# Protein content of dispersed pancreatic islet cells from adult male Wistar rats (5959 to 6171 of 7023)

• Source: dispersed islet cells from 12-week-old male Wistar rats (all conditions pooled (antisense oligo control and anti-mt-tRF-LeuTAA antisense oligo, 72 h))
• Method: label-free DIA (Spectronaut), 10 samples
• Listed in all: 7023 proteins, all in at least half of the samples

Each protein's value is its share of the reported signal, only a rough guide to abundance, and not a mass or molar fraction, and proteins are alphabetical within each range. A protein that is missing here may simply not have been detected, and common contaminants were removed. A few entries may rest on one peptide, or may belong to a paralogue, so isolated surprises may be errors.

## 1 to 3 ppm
• A2m [P06238]
• Abca5 [Q8CF82]
• Abt1 [Q4KLM5]
• Acot11 [F1LX28]
• Adgrf3 [A0A096MKI0]
• Adssl1 [M0R629]
• Aen [B2GUW6]
• Arhgap8 [Q6AYD8]
• Arsg [Q32KJ9]
• Atf6b [Q4G097]
• Atg16l2 [D4A9M7]
• Atm [D4ACL8]
• Atpaf1 [D3ZY50]
• Bcl2l2 [O88996]
• Bhlha15 [P70562]
• Bid [Q9JLT6]
• Bloc1s6 [Q4V8A6]
• Bola3 [D3ZT98]
• Brms1l [B1WC78]
• Btg1 [Q63073]
• Calcoco1 [Q66HR5]
• Ccdc40 [A0A0G2JUV5]
• Ccn2 [Q9R1E9]
• Cd93 [Q9ET61]
• Cdc34 [D4A453]
• Cdk2ap1 [B0BN48]
• Cdk7 [P51952]
• Cep164 [M0R9A9]
• Cers6 [F1LTP8]
• Chchd5 [B0BMY5]
• Chchd7 [D4AC73]
• Chl1 [M0RC17]
• Clec2d11 [Q0H8B9]
• Col15a1 [A0A0G2JV12]
• Coq10b [Q5I0I9]
• Crtc2 [Q3LRZ1]
• Csnk1g1 [A0A0G2K7C4]
• Cspg4 [Q00657]
• Ctdnep1 [Q3B7T6]
• Ctnnbip1 [Q4KM58]
• Cxcl1 [P14095]
• Cxcl11 [Q7TNL0]
• D3ZJU3, Uncharacterized protein
• Dach1 [F1M0Y6]
• Dclk2 [Q5MPA9]
• Ddr1 [Q63474]
• Dennd2d [B0BNM5]
• Dgcr8 [D4A2G4]
• Dnase2 [Q9QZK8]
• Dop1a [D4A0Y2]
• Dph1 [B2RYK2]
• Dtx2 [G3V658]
• Dysf [A0A0G2K7B6]
• Ehmt2 [A0A0G2JTA5]
• Eif1b [B5DFN1]
• Eif2ak3 [Q9Z1Z1]
• Ep400 [A0A0G2JU09]
• Exosc1 [M0R5B6]
• Fam133b [Q505I5]
• Fam219a [D4AAI7]
• Fbll1 [D3ZVA5]
• Fbxl20 [Q9QZH7]
• Fbxo42 [A0A0G2JTS9]
• Fbxo44 [D4A6R1]
• Fbxo45 [A0A0G2JWY6]
• Ferry3 [D4A770]
• Fmn2 [A0A0G2JZ27]
• Foxj3 [A0A0G2JWM4]
• Frk [Q62662]
• Gcnt2 [Q6T5D9]
• Gga3 [A0A0G2JV04]
• Gmpr2 [A0A0G2JX25]
• Golt1a [D3ZFB0]
• Gpr89b [F1LTD0]
• Gspt2 [A0A096MJE3]
• Gulp1 [Q5PQS4]
• Hdac5 [F1LM64]
• Hepacam2 [B5DEN8]
• Ift81 [P83829]
• Igsf11 [Q5U2P2]
• Il1rn [P25086]
• Ing2 [B5DEF8]
• Irak4 [D4A7K4]
• Isg20 [A0A0G2KA38]
• Itga11 [F1LUU1]
• Jpt1 [Q6AXU6]
• Kcna1/Kcna3/Kcna2 [P10499]
• Klhdc4 [D3ZU48]
• Klhl17 [Q8K430]
• Krtcap2 [B2RZC9]
• Kxd1 [Q5M853]
• Lgals9 [P97840]
• LOC100361087 [F1M9N8]
• LOC100363405 [F1LQU1]
• LOC100911305 [D4A9V7]
• LOC681282 [D3ZDG0]
• Lyset [F1LXS7]
• Mad2l1 [D4ACM2]
• Manbal [Q5BJY8]
• Map3k4 [A0A0G2K3R1]
• Map3k7 [P0C8E4]
• Mbd1 [Q66HB8]
• Med18 [M0R976]
• Med22 [A0JPN6]
• Med29 [D4A108]
• Meis2 [A0A0G2JT27]
• Mgst1 [P08011]
• Mid1ip1 [Q6P7D5]
• Mindy2 [D3ZWA1]
• Mllt11 [Q5M971]
• Mocs1 [D3ZVG1]
• Mrps18c [D4A4V1]
• Mtfp1 [Q5XIG9]
• Mtmr10 [G3V810]
• Mtrr [Q498R1]
• Mtus1 [Q6IMY1]
• Nab1 [Q62722]
• Ncoa6 [G3V8C9]
• Ndufaf8 [D3ZUI9]
• Nectin3 [D4A5C0]
• Nfyb [P63140]
• Ngdn [D3ZBL3]
• Nkiras2 [D3ZCK2]
• Nop53 [Q6QLN3]
• Nr2c2 [P55094]
• Nudt16l1 [B0BNG7]
• Nudt8 [D3ZEH6]
• Oas2 [Q5MYU0]
• Otud3 [D4A7M3]
• Pak3 [Q62829]
• Pan2 [Q6IE70]
• Pcdhgc3 [D4A498]
• Pcnt [D3ZMY8]
• Pdcd7 [D4ACM6]
• Phc2 [D4A0M3]
• Pik3ap1 [F1M784]
• Pkd2 [D4A5F1]
• Pnpla7 [Q5BK26]
• Poglut2 [B5DFA5]
• Polb [P06766]
• Pole3 [Q642A5]
• Polr3d [Q4FZS9]
• Prcc [B2RYA6]
• Prex1 [D3ZS72]
• Prom1 [A0A0G2JT89]
• Psmg4 [B2RZB8]
• Ptges [Q9JHF3]
• Ptgfrn [Q62786]
• Q6AY64, UPF0669 protein C6orf120 homolog
• Q6LED0, Histone H3.1
• R3hcc1 [F1LZB0]
• Rac2 [Q5U1Y2]
• Rbpjl2 [M0R7Q3]
• Rcan3 [F7ENE7]
• Reg1 [P10758]
• Reg3b [P25031]
• RGD1302996 [Q6MG12]
• RGD1305455 [A0A0G2KAX2]
• RGD1305807 [Q4QR84]
• RGD1308601 [D4A3X1]
• RGD1310352 [D3ZQ77]
• RGD1565685 [B1WBZ6]
• Rgn [Q03336]
• Rnf34 [Q6AYH3]
• Rnft1 [D3ZG84]
• Rpap2 [Q5I0E6]
• Rtn2 [Q6WN19]
• Rundc3b [Q3B7K9]
• Sap30 [D3ZC08]
• Sdhd [Q6PCT8]
• Selenos [Q8VHV8]
• Sgtb [Q80W98]
• Sh3yl1 [B0BNA1]
• Slc1a2 [P31596]
• Slc29a4 [F1M2Y4]
• Slc35c2 [B2RYM9]
• Slc35f6 [Q5RKH7]
• Slc9a3r2 [G3V6D9]
• Snap47 [Q6P6S0]
• Snx19 [D3ZXB9]
• Spag7 [D3ZCG4]
• Spats2 [F1LX68]
• Src [Q9WUD9]
• Stag1 [A0A0G2K9G6]
• Stau2 [Q68SB1]
• Stk39 [O88506]
• Svop [Q9Z2I7]
• Tacc1 [A0A0G2K9K2]
• Taf5 [D3ZH66]
• Taf7 [B0BN78]
• Tcf12 [P51514]
• Tecpr2 [D4A6U4]
• Tfdp1 [A0A0G2JXN0]
• Tigar [Q566D2]
• Tmub2 [Q4FZV7]
• Tnfrsf1a [P22934]
• Tnfrsf21 [D3ZF92]
• Tpst1 [Q3KR92]
• Trim9 [Q91ZY8]
• Tsc22d3 [Q9EQZ1]
• Tulp3 [F1M656]
• Ube2j2 [A0A0G2K8C5]
• Usp30 [D3ZPG5]
• Uvssa [D3ZND0]
• Vamp5 [Q9Z2J5]
• Wdr35 [A6N6J5]
• Xrcc1 [Q9ESZ0]
• Yeats4 [B2RYE9]
• Zfp36l2 [D3ZHK9]
• Zfp592 [D3ZJG8]
• Zfp871 [F1LWS7]
• Zfx [A0A096MJI1]
• Zmym3 [E9PTE5]